**Mus musculus Syngr3 (Synaptogyrin-3) [Q8R191]**

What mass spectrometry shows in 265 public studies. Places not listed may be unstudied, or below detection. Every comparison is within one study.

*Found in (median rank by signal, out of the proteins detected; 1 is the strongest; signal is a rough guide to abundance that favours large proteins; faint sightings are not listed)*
- hippocampal neurons — no. 170 of 7300 (2 studies, 72 to 280)
- brainstem — no. 220 of 5000 (2 studies, 220 to 230)
- midbrain — no. 240 of 5100 (1 study)
- hippocampal CA pyramidal cell layer — no. 210 of 3800 (1 study)
- dentate gyrus — no. 220 of 3800 (2 studies, 110 to 330)
- dentate gyrus granule cell layer — no. 240 of 3700 (1 study)
- corpus callosum — no. 310 of 5100 (2 studies, 300 to 330)
- primary neurons — no. 310 of 5000 (2 studies, 91 to 530)
- nucleus accumbens — no. 190 of 1900 (3 studies, 130 to 430)
- hypothalamus — no. 330 of 3900 (9 studies, middle half 260 to 580)
- circle of Willis — no. 380 of 4000 (1 study)
- hippocampus — no. 440 of 4100 (48 studies, middle half 190 to 920)
- medial prefrontal cortex — no. 340 of 2400 (1 study)
- brain — no. 500 of 4400 (45 studies, middle half 190 to 960)
- cortical neurons — no. 530 of 4700 (7 studies, 160 to 2200)
- cerebellum — no. 480 of 3500 (10 studies, middle half 300 to 1000)
- cultured hippocampal neurons — no. 540 of 4400 (1 study)
- striatum — no. 560 of 4700 (9 studies, middle half 470 to 660)
- cerebral cortex — no. 580 of 4500 (15 studies, middle half 360 to 1400)
- olfactory bulb — no. 510 of 3200 (2 studies, 380 to 640)
- cortex — no. 650 of 3400 (4 studies, 280 to 1500)
- retina — no. 790 of 4400 (13 studies, middle half 610 to 1200)
- hippocampal graft (Homo sapiens with Mus musculus) — no. 1100 of 7600 (1 study)
- spinal cord — no. 690 of 3300 (6 studies, 200 to 1700)
- dorsal root ganglion — no. 1300 of 8800 (2 studies, 1200 to 1300)
- suprachiasmatic nucleus — no. 540 of 1500 (1 study)
- late 1-cell embryo — no. 1100 of 5200 (2 studies, 820 to 1300)
- MII oocytes — no. 1100 of 5200 (2 studies, 710 to 1400)
- late 2-cell embryo — no. 1100 of 5200 (2 studies, 870 to 1300)
- medial forebrain bundle — no. 570 of 1500 (1 study)
- thalamus — no. 1100 of 5200 (2 studies, 590 to 1700)
- caudate putamen — no. 650 of 1500 (1 study)
- mixed forebrain culture — no. 1000 of 3300 (1 study)
- Neuro-2a cells — no. 1300 of 5200 (4 studies, 650 to 2000)
- brain endothelial cells — no. 1600 of 7200 (1 study)
- inhibitory forebrain neurons — no. 1100 of 3800 (1 study)
- neural retina — no. 1600 of 6200 (2 studies, 1400 to 1800)
- oocytes — no. 1300 of 3600 (2 studies, 1000 to 1600)
- ventral tegmental area — no. 1200 of 3200 (1 study)
- cardiomyocytes — no. 1700 of 5500 (1 study)
- prefrontal cortex — no. 1700 of 5600 (4 studies, 1200 to 2600)
- hippocampal slice culture — no. 1000 of 1800 (1 study)
- morula — no. 1700 of 4300 (2 studies, 1500 to 1800)
- metaphase II oocytes — no. 1100 of 1600 (1 study)
- neuroblastoma tumor — no. 2500 of 8200 (2 studies, 1700 to 3200)
- astrocytes — no. 2200 of 6200 (1 study)
- cortico-hippocampal neurons — no. 1700 of 3800 (1 study)
- motor cortex — no. 1300 of 2100 (1 study)
- colon — no. 2700 of 8800 (3 studies, 2700 to 5800)
- MIN6 cells — no. 2700 of 8300 (1 study)
- Purkinje cells — no. 1600 of 2600 (1 study)
- forebrain excitatory neurons — no. 2200 of 4700 (1 study)
- large intestine — no. 2800 of 7300 (1 study)
- cortical cultures — no. 2200 of 4200 (1 study)
- cortical cultures (Mus musculus with Human alphaherpesvirus 1) — no. 2300 of 4100 (1 study)
- forebrain — no. 2400 of 4700 (2 studies, 620 to 4300)
- jejunum — no. 3100 of 7600 (2 studies, 3000 to 3300)
- full-grown oocytes — no. 2400 of 4200 (1 study)
- thoracic aorta — no. 3300 of 7900 (1 study)
- sciatic nerve — no. 3100 of 6700 (4 studies, 3000 to 3900)
- stomach — no. 3400 of 7700 (3 studies, 2600 to 3900)
- pancreatic islets — no. 3700 of 8500 (2 studies, 3300 to 4100)
- MEF cells — no. 2900 of 5100 (1 study)
- NSC-34 cells — no. 3300 of 6300 (1 study)
- aorta — no. 2900 of 4800 (1 study)
- embryonic fibroblasts — no. 3400 of 6500 (2 studies, 2500 to 4300)
- mini-oocytes — no. 3400 of 6000 (1 study)
- adipose tissue — no. 3500 of 6500 (1 study)
- GT1-7 cells — no. 2900 of 4200 (1 study)
- heart — no. 3400 of 5500 (3 studies, 2600 to 3500)
- microglia — no. 4100 of 6700 (6 studies, 2200 to 4600)
- γδT17 cells — no. 4000 of 6100 (1 study)
- intestine — no. 4800 of 8000 (1 study)
- glomeruli — no. 6300 of 9700 (1 study)

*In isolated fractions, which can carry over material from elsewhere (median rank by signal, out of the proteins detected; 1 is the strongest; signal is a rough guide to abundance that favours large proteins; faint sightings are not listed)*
- hippocampus, P2 membrane fraction — no. 83 of 2900 (1 study)
- brain, extracellular vesicles — no. 68 of 1700 (4 studies, 14 to 200)
- cerebral cortex, synaptosomes — no. 120 of 4800 (3 studies, 31 to 1300)
- hippocampus, cytosol — no. 160 of 7800 (1 study)
- cortical neuron neurites, neurites — no. 120 of 4500 (1 study)
- cerebral cortex, cytosol — no. 200 of 8200 (1 study)
- hippocampus, synaptosomes — no. 170 of 4800 (5 studies, 84 to 1300)
- striatum synaptosomes, synaptosomes — no. 130 of 2500 (1 study)
- cortical neuron soma, soma — no. 300 of 5800 (1 study)
- brain, peptide fraction (molecular weight cut-off filtrate) — no. 98 of 630 (1 study)
- striatum, synaptic membranes — no. 240 of 2700 (2 studies, 140 to 340)
- hippocampus, synaptic membranes — no. 270 of 2900 (1 study)
- striatum, synaptosomes — no. 370 of 4300 (2 studies, 200 to 540)
- prefrontal cortex, synaptic membranes — no. 310 of 3100 (1 study)
- retina, membranes — no. 420 of 4200 (1 study)
- cerebellum, synaptic membranes — no. 450 of 3000 (1 study)
- cerebral cortex, synaptic fraction — no. 380 of 1700 (1 study)
- cortical neurons, membranes — no. 410 of 1900 (1 study)
- hippocampus, soluble fraction — no. 370 of 1500 (1 study)
- cerebral cortex, synaptic membranes — no. 320 of 1100 (1 study)
- brain, synaptoneurosomes — no. 660 of 4300 (1 study)
- synaptosomes — no. 490 of 2300 (2 studies, 400 to 570)
- cerebral cortex, synaptoneurosomes — no. 490 of 2300 (1 study)
- brain, membranes — no. 680 of 4000 (2 studies, 77 to 1300)
- brain, mitochondria — no. 560 of 2500 (2 studies, 550 to 570)
- brain and spinal cord, myelin — no. 800 of 4400 (1 study)
- frontal cortex, synaptosomes — no. 940 of 3100 (1 study)

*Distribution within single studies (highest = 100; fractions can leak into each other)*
- brain 100, kidney 6, liver 6
- 4-cell embryo 100, late 2-cell embryo 98, late 1-cell embryo 94, MII oocytes 91, down to blastocyst 32
- cerebral cortex 100, hippocampus 80, cerebellum 41
- brain 100, liver 18, kidney 14
- brain 100, stomach 2, spleen 2, large intestine 2, down to gonadal adipose tissue 1
- dorsal spinal cord 100, dorsal root ganglion 9, sciatic nerve 3, paw skin 1

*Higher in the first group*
- 4 weeks vs 1 week of age — brain of C57BL/6J mice — 2.2-fold (n=9)
- cycloheximide (9 h) vs untreated (9 h) — cultured early preimplantation embryos of mice — 3.9-fold (n=2)
- MG132 (9 h) vs untreated (9 h) — cultured early preimplantation embryos of mice — 2.5-fold (n=2)
- GLP-1RA vs vehicle — hypothalamus of male diet-induced obese C57BL/6J mice — 1.5-fold (n=5)
- treated vs untreated — ileum of mice — quantified only in ileum treated (n=8)
- osmotic stress (sucrose 450 mosm/L, 24 h) vs control medium, both mock transfected — mouse embryonic fibroblast (MEF) cells — 1.9-fold (n=5)
- osmotic stress (sucrose 450 mosm/L, 24 h) vs control medium, both Bpgm knockdown — mouse embryonic fibroblast (MEF) cells — 1.7-fold (n=5)
- APP NL-G-F knock-in vs wild type, 6 months old — CD11b-positive microglia isolated from cerebrum of mice — 2.5-fold (n=3)
- APP NL-G-F knock-in vs wild type, 12 months old — CD11b-positive microglia isolated from cerebrum of mice — 2.2-fold (n=3)
- Cln3Δex7/8 homozygous vs control, at 12 months of age — acutely isolated (CD11b MACS) microglia from mice — 1.9-fold (n=4)
- P0 vs E17 — neocortex lysate of CD-1 mice — 2-fold (n=3)
- E17 vs E15.5 — polysome fraction from neocortex of CD-1 mice — 1.6-fold (n=3)
- postnatal day 5 vs day 2 — oocytes isolated from mouse ovaries — 7.2-fold (n=6)
- postnatal day 10 vs day 5 — oocytes isolated from mouse ovaries — 2.4-fold (n=6)
- postnatal day 15 vs day 10 — oocytes isolated from mouse ovaries — 1.7-fold (n=6)
- beta-cell Vps41 knockout vs floxed control — pancreatic islets of female mice — 2.3-fold (n=3)
- spared nerve injury vs sham surgery, 7 days after — sciatic nerve of 12-week-old female mice — 2.1-fold (n=6)
- spared nerve injury vs sham surgery, 7 days after — sciatic nerve of 4-week-old female mice — 2.3-fold (n=6)
- spared nerve injury vs sham surgery, 14 days after — sciatic nerve of 4-week-old female mice — 2-fold (n=5)
- spared nerve injury vs sham surgery, 7 days after — sciatic nerve of 12-week-old male mice — 2.7-fold (n=6); this study has 2 more such comparisons

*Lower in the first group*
- high-fat diet vs normal chow diet — interscapular brown adipose tissue of mice — 1.6-fold (n=4)
- Usp30 knockout vs wild type, IL-2 maintained — in vitro activated cytotoxic T lymphocytes from mouse, maintained in IL-2 — 2.1-fold (n=4)
- Hpb infection (day 14) vs naive, in mast cell ST2 cKO mice — duodenum of adult MCPT5Cre x ST2f/f mast cell ST2 conditional knockout mice — 2.1-fold (n=4)
- 4F mini-oocytes (day 21) vs in vivo fully grown oocytes — oocyte-like cells (mini-oocytes) induced in culture from mouse embryonic stem cells vs fully grown oocytes collected from ovaries of mice — 1.7-fold (n=3)
- smooth muscle-specific LRP1 knockout vs wild type — superior mesenteric artery of 14-week-old mice — quantified only in wild type (n=4)

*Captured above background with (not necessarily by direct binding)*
- astrocyte TurboID endfoot pull-down vs tdTomato control pull-down, both PBS-injected — streptavidin pull-downs of biotinylated proteins from isolated cortical blood vessels of adult mice with astrocyte-specific AAV expression — 2.5-fold (n=3)
- astrocyte TurboID endfoot pull-down vs tdTomato control pull-down, both LPS-injected — streptavidin pull-downs of biotinylated proteins from isolated cortical blood vessels of adult mice with astrocyte-specific AAV expression — 2.4-fold (n=3)
- UV cross-linked vs non-cross-linked, R6/2 model — RNA-bound peptides from brain cells of 12-week-old wild-type and R6/2 Huntington's disease model mice — 10-fold (n=5)
- Advillin-Cre TurboID vs Cre-negative control, both given biotin water — streptavidin pull-downs from L3-L5 dorsal root ganglia of adult mice fed biotin water — quantified only in TurboID neurons (n=8)
- APEX2 labeling vs APEX2-negative control — streptavidin pull-downs from medial forebrain bundle of adult mice with APEX2 expressed in dopaminergic neurons — 7.4-fold (n=4)
- APEX2 labeling vs APEX2-negative control — streptavidin pull-downs from striatum of adult mice with APEX2 expressed in dopaminergic neurons — 62-fold (n=4)

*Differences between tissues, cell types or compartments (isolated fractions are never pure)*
- brain capillary fraction vs whole brain lysate — Mus musculus — 10-fold lower (n=4)
- isolated brain endothelial cells vs full brain tissue — Mus musculus — 44-fold lower (n=4)
- cerebellum vs hippocampus, males — Mus musculus synaptic membranes — 1.7-fold lower (n=4)
- dorsal spinal cord vs dorsal root ganglia — Mus musculus — 10-fold higher (n=6)
- kidney vs brain — Mus musculus — 16-fold lower (n=2)
- kidney vs brain — Mus musculus — 7.4-fold lower (n=2)
- liver vs brain — Mus musculus — 18-fold lower (n=2)
- liver vs brain — Mus musculus — 5.6-fold lower (n=2)